# Samm50 (Sorting and assembly machinery component 50 homolog) in Mus musculus (entries 1 to 225 of 451)

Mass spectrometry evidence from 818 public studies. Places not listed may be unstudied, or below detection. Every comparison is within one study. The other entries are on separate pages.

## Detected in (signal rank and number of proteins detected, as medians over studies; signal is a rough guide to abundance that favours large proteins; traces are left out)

skeletal muscle fibers [rank 110 of 1500 (3 studies, 74 to 190)]
gastric epithelial cells [rank 220 of 4400 (1 study)]
left atrium [rank 250 of 5300 (2 studies, 180 to 310)]
adipose tissue [rank 280 of 6500 (1 study)]
right atrium [rank 270 of 5500 (2 studies, 190 to 350)]
left ventricle [rank 280 of 4700 (6 studies, 180 to 530)]
right ventricle [rank 300 of 4800 (4 studies, 180 to 320)]
brown adipose tissue [rank 280 of 3800 (12 studies, middle half 230 to 340)]
heart [rank 280 of 3400 (38 studies, middle half 220 to 410)]
forebrain [rank 420 of 7600 (1 study)]
quadriceps muscle [rank 290 of 3100 (3 studies, 180 to 430)]
kidney tubules [rank 410 of 6100 (2 studies, 320 to 490)]
N9 microglia [rank 430 of 6300 (1 study)]
cardiomyocytes [rank 220 of 1600 (4 studies, 130 to 260)]
heart left ventricle [rank 280 of 2500 (8 studies, middle half 230 to 320)]
diaphragm [rank 450 of 6100 (1 study)]
muscle [rank 350 of 3500 (3 studies, 290 to 870)]
soleus muscle [rank 360 of 3500 (8 studies, middle half 270 to 490)]
heart infarct border zone [rank 350 of 2900 (1 study)]
extensor digitorum longus muscle [rank 390 of 3400 (2 studies, 350 to 430)]
colon epithelium (Mus musculus with Citrobacter rodentium) [rank 560 of 6300 (1 study)]
gastrocnemius muscle [rank 390 of 3100 (6 studies, 220 to 550)]
glomeruli [rank 700 of 9700 (1 study)]
intestinal villus [rank 230 of 1000 (1 study)]
kidney [rank 520 of 5100 (27 studies, middle half 390 to 700)]
NSC-34 cells [rank 600 of 6300 (1 study)]
triceps brachii muscle [rank 340 of 2000 (1 study)]
intestinal smooth muscle [rank 240 of 960 (1 study)]
hepatoma cells [rank 730 of 8600 (1 study)]
pancreatic islets [rank 620 of 5700 (6 studies, 450 to 1200)]
mixed forebrain culture [rank 470 of 3300 (1 study)]
proximal colon [rank 640 of 5900 (1 study)]
late 2-cell embryo [rank 600 of 5200 (2 studies, 600 to 610)]
B16-F10 cells [rank 720 of 7400 (1 study)]
B16 cells [rank 640 of 5600 (1 study)]
MH22a cells [rank 680 of 6300 (1 study)]
late 1-cell embryo [rank 620 of 5200 (2 studies, 590 to 650)]
distal colon [rank 660 of 6000 (1 study)]
Y1 cells [rank 500 of 3400 (1 study)]
skeletal muscle [rank 500 of 3300 (15 studies, middle half 380 to 650)]
small intestine epithelium [rank 570 of 4200 (2 studies, 480 to 650)]
lymph node fibroblastic reticular cells [rank 460 of 2800 (1 study)]
hypothalamus [rank 620 of 5000 (8 studies, middle half 520 to 730)]
intestinal epithelial cells [rank 750 of 7300 (1 study)]
thalamus [rank 640 of 5200 (2 studies, 540 to 740)]
ventral tegmental area [rank 510 of 3200 (1 study)]
gonadal white adipocytes [rank 780 of 7600 (1 study)]
jejunum [rank 670 of 5400 (3 studies, 380 to 850)]
liver-recruited macrophages [rank 620 of 4600 (1 study)]
spinal cord neural stem cells [rank 670 of 5400 (1 study)]
prefrontal cortex [rank 690 of 5600 (4 studies, 430 to 1300)]
hippocampus [rank 620 of 4200 (43 studies, middle half 440 to 820)]
MII oocytes [rank 690 of 5200 (3 studies, 530 to 1200)]
cancer-associated fibroblasts [rank 720 of 5500 (1 study)]
tibialis anterior muscle [rank 420 of 1900 (4 studies, 350 to 470)]
intestinal crypt (Paneth cell-enriched) [rank 310 of 1000 (1 study)]
pancreatic epithelial cells [rank 720 of 5400 (1 study)]
cortical astrocytes [rank 800 of 6500 (1 study)]
thoracic aorta [rank 660 of 4400 (2 studies, 550 to 760)]
ovary [rank 830 of 6900 (2 studies, 740 to 910)]
CLU177 cells [rank 640 of 4100 (1 study)]
cardiac outflow tract [rank 790 of 6200 (1 study)]
brain [rank 720 of 5000 (43 studies, middle half 570 to 970)]
dorsal root ganglion [rank 910 of 7900 (3 studies, 670 to 970)]
LLC cells [rank 760 of 5500 (1 study)]
hippocampal neurons [rank 890 of 7300 (2 studies, 750 to 1000)]
cerebral cortex [rank 700 of 4400 (16 studies, middle half 640 to 900)]
kidney glomerulus [rank 990 of 8800 (1 study)]
ileum [rank 830 of 6100 (1 study)]
forebrain excitatory neurons [rank 740 of 4700 (1 study)]
striatum [rank 780 of 5100 (9 studies, middle half 600 to 810)]
mesangial cells [rank 640 of 3500 (1 study)]
spinal cord stem cell cultures [rank 770 of 4900 (1 study)]
oocytes [rank 660 of 3600 (5 studies, 390 to 840)]
podocytes [rank 830 of 5500 (2 studies, 560 to 1100)]
superior mesenteric artery [rank 560 of 2400 (1 study)]
thymus [rank 1000 of 7800 (3 studies, 780 to 1100)]
lymph node T cells [rank 940 of 7000 (1 study)]
corpus callosum [rank 820 of 5100 (2 studies, 570 to 1100)]
germinal vesicle oocytes [rank 710 of 3800 (2 studies, 680 to 730)]
hippocampal graft (Homo sapiens with Mus musculus) [rank 1000 of 7600 (1 study)]
astrocytes [rank 970 of 6800 (2 studies, 790 to 1200)]
stomach [rank 1000 of 7700 (3 studies, 640 to 1100)]
neural retina [rank 940 of 6200 (2 studies, 900 to 970)]
alveolar type 2 cells [rank 740 of 3700 (1 study)]
brain endothelial cells [rank 790 of 4300 (5 studies, 590 to 900)]
brainstem [rank 860 of 5000 (2 studies, 800 to 920)]
morula [rank 610 of 2400 (4 studies, 510 to 1400)]
glomerular endothelial cells [rank 790 of 4000 (1 study)]
epididymal white adipose tissue [rank 930 of 5500 (4 studies, 870 to 1200)]
spleen B cells [rank 970 of 5900 (2 studies, 950 to 990)]
embryo [rank 930 of 5400 (2 studies, 580 to 1300)]
Neuro-2a cells [rank 920 of 5200 (4 studies, 620 to 1200)]
cerebellum [rank 780 of 3600 (11 studies, middle half 450 to 1100)]
gonadal adipose tissue [rank 1000 of 6400 (1 study)]
MIN6 cells [rank 970 of 5600 (2 studies, 820 to 1100)]
cultured hippocampal neurons [rank 860 of 4400 (1 study)]
aortic root [rank 640 of 2400 (1 study)]
glomerulus [rank 850 of 4200 (5 studies, 370 to 3600)]
skin fibroblasts [rank 970 of 5400 (1 study)]
colon epithelial cells [rank 910 of 4700 (5 studies, 390 to 1800)]
8-cell embryo [rank 580 of 1900 (4 studies, 490 to 1100)]
IMG microglial cells [rank 1200 of 7700 (2 studies, 940 to 1400)]
inhibitory forebrain neurons [rank 810 of 3800 (1 study)]
primary hepatocytes [rank 940 of 4900 (2 studies, 720 to 1100)]
olfactory bulb [rank 810 of 3600 (3 studies, 720 to 1200)]
pancreas [rank 1200 of 7400 (2 studies, 1100 to 1300)]
subcutaneous adipose tissue [rank 1100 of 6200 (2 studies, 960 to 1200)]
naive CD8+ T cells [rank 950 of 4700 (2 studies, 840 to 1100)]
lung fibroblasts [rank 1200 of 7100 (1 study)]
blastocyst [rank 910 of 4300 (4 studies, 660 to 2200)]
caudate putamen [rank 530 of 1500 (1 study)]
primary myoblasts [rank 990 of 5000 (2 studies, 740 to 1200)]
4-cell embryo [rank 580 of 1700 (4 studies, 540 to 880)]
Purkinje cells [rank 720 of 2600 (1 study)]
submandibular gland [rank 870 of 3900 (1 study)]
subcutaneous white adipose tissue [rank 1100 of 6100 (3 studies, 940 to 1100)]
activated B cells [rank 1300 of 7800 (2 studies, 1200 to 1300)]
cortical cultures (Mus musculus with Human alphaherpesvirus 1) [rank 910 of 4100 (1 study)]
primary neurons [rank 1400 of 9200 (1 study)]
medial forebrain bundle [rank 550 of 1500 (1 study)]
intestinal organoids [rank 970 of 4600 (3 studies, 560 to 1200)]
medial prefrontal cortex [rank 710 of 2400 (1 study)]
CD4+ T cells [rank 1200 of 7100 (7 studies, 1100 to 3400)]
testis [rank 1100 of 5200 (9 studies, middle half 880 to 1600)]
immortalized macrophages [rank 1000 of 4900 (1 study)]
aorta [rank 930 of 4000 (4 studies, 550 to 1300)]
liver [rank 1000 of 4800 (90 studies, middle half 820 to 1300)]
LM3 cells [rank 1100 of 5800 (1 study)]
pancreatic cancer organoids [rank 1100 of 5100 (1 study)]
colon (Mus musculus with Citrobacter rodentium) [rank 1000 of 4700 (1 study)]
frontal cortex [rank 1100 of 5400 (2 studies, 770 to 1400)]
visceral adipose tissue [rank 1200 of 6300 (2 studies, 1100 to 1300)]
hepatocytes [rank 940 of 3900 (5 studies, 420 to 1900)]
small intestine [rank 1200 of 6000 (2 studies, 850 to 1500)]
muscle-tendon junction [rank 890 of 3400 (1 study)]
spermatocytes [rank 1300 of 7000 (1 study)]
embryo head [rank 1300 of 7400 (1 study)]
sperm [rank 1000 of 4200 (3 studies, 420 to 1600)]
embryonic cerebral cortex [rank 1200 of 6200 (2 studies, 740 to 1700)]
kidney (Mus musculus with Mouse kidney parvovirus) [rank 710 of 2100 (1 study)]
muscle stem cells [rank 1200 of 5900 (2 studies, 1100 to 1300)]
head [rank 1200 of 5800 (1 study)]
J774A.1 cells [rank 1200 of 5900 (1 study)]
KP-1 cells [rank 950 of 3600 (1 study)]
retina [rank 880 of 3100 (13 studies, middle half 650 to 990)]
preosteoclasts [rank 1200 of 5600 (1 study)]
ML-1 cells [rank 1300 of 7000 (1 study)]
ventral mesencephalon [rank 610 of 1500 (1 study)]
feces (microbial community with Mus musculus) [rank 440 of 750 (1 study)]
hematopoietic progenitor cells [rank 1300 of 6600 (1 study)]
gastruloids [rank 1100 of 5000 (1 study)]
bone marrow inflammatory monocytes [rank 1300 of 6700 (1 study)]
spinal cord [rank 920 of 3300 (4 studies, 830 to 1300)]
cortical cultures [rank 1100 of 4200 (1 study)]
spleen [rank 1300 of 6600 (11 studies, middle half 1100 to 1700)]
bone marrow [rank 1300 of 6200 (3 studies, 810 to 1900)]
cortical thymic epithelial cells [rank 880 of 2900 (1 study)]
colon [rank 990 of 3700 (10 studies, middle half 770 to 1200)]
cortico-hippocampal neurons [rank 1000 of 3800 (1 study)]
MEF cells [rank 1200 of 5100 (1 study)]
AML12 cells [rank 1000 of 4100 (3 studies, 870 to 1200)]
retinal progenitor cells [rank 1100 of 4700 (1 study)]
flexor digitorum brevis muscle [rank 670 of 1700 (1 study)]
hippocampal CA pyramidal cell layer [rank 1000 of 3800 (1 study)]
muscle satellite cells [rank 870 of 2700 (1 study)]
NIH-3T3 cells [rank 1200 of 5300 (6 studies, 980 to 3200)]
bEnd.3 cells [rank 1200 of 5300 (2 studies)]
reprogrammed hepatocytes [rank 1000 of 3800 (1 study)]
spermatogonia [rank 1300 of 5900 (2 studies, 1200 to 1400)]
cortex [rank 980 of 3400 (4 studies, 590 to 1200)]
EpH4 cells [rank 720 of 1800 (1 study)]
BV-2 cells [rank 1300 of 6100 (4 studies, 1200 to 1500)]
lineage-negative bone marrow cells [rank 1100 of 4000 (1 study)]
cortical neurons [rank 1200 of 5200 (8 studies, middle half 860 to 1500)]
CD8+ T cells [rank 1400 of 6600 (13 studies, middle half 1200 to 2100)]
T-cell blasts [rank 1100 of 4100 (1 study)]
nucleus accumbens [rank 720 of 1700 (4 studies, 550 to 2000)]
RAW264.7 cells [rank 1300 of 5300 (3 studies, 1000 to 1800)]
round spermatids [rank 1400 of 6100 (2 studies, 1300 to 1500)]
C2C12 cells [rank 1400 of 6100 (2 studies, 980 to 1800)]
metaphase II oocytes [rank 720 of 1600 (1 study)]
granulosa cells [rank 1000 of 3200 (1 study)]
immortalized bone marrow-derived macrophages [rank 1300 of 5700 (2 studies, 1100 to 1600)]
AML cells [rank 1300 of 5600 (1 study)]
KPK cells [rank 1100 of 3700 (1 study)]
activated CD4+ T cells [rank 1200 of 4600 (2 studies, 530 to 1900)]
circle of Willis [rank 1100 of 4000 (1 study)]
spinal cord macrophages [rank 1700 of 8400 (1 study)]
cortical neurons (Mus musculus with West Nile virus) [rank 1300 of 4800 (1 study)]
hippocampal slice culture [rank 760 of 1800 (1 study)]
Ba/F3 cells [rank 1300 of 4900 (3 studies, 1200 to 1600)]
embryonic fibroblasts [rank 1300 of 5300 (24 studies, middle half 1100 to 1600)]
2-cell embryo [rank 790 of 1800 (2 studies, 620 to 960)]
γδT17 cells [rank 1400 of 6100 (1 study)]
lung [rank 1400 of 5700 (19 studies, middle half 1100 to 1900)]
skin [rank 1400 of 5400 (2 studies, 1300 to 1400)]
lung tumor [rank 1300 of 5000 (2 studies, 1200 to 1400)]
leukemia stem cells [rank 1500 of 6100 (2 studies, 960 to 2000)]
urine [rank 680 of 1300 (2 studies, 350 to 1000)]
fibroblasts [rank 1500 of 6400 (2 studies, 1200 to 1800)]
cytotoxic T cells [rank 1500 of 6600 (5 studies, 1200 to 2000)]
cecum [rank 1200 of 4200 (1 study)]
splenic red pulp macrophages [rank 1600 of 6400 (1 study)]
cultured microglia [rank 1600 of 7000 (1 study)]
dorsal root ganglion macrophages [rank 840 of 1900 (1 study)]
tendon [rank 1200 of 3600 (1 study)]
oocytes and preimplantation embryos [rank 1000 of 2600 (1 study)]
osteoclasts [rank 1200 of 3400 (1 study)]
natural killer cells [rank 1400 of 4600 (2 studies, 1100 to 1600)]
Th17 cells [rank 1400 of 4600 (2 studies, 1300 to 1400)]
somites [rank 1700 of 7500 (1 study)]
sublingual gland [rank 1300 of 3900 (1 study)]
intestine [rank 1600 of 6000 (4 studies, 990 to 2200)]
B cells [rank 1600 of 6000 (3 studies, 1200 to 1800)]
MutuDC cells [rank 1600 of 6400 (1 study)]
sciatic nerve [rank 1600 of 6400 (5 studies, 980 to 2400)]
microglia [rank 1500 of 5600 (10 studies, middle half 1200 to 2000)]
C2C12 myotubes [rank 1200 of 3700 (4 studies, 450 to 1600)]
motor cortex [rank 940 of 2100 (1 study)]
nucleus pulposus [rank 1400 of 4300 (1 study)]
pericytes [rank 1500 of 5000 (1 study)]
Pfa1 cells [rank 1300 of 4100 (1 study)]
dentate gyrus granule cell layer [rank 1300 of 3700 (1 study)]
back skin dermis [rank 910 of 1900 (1 study)]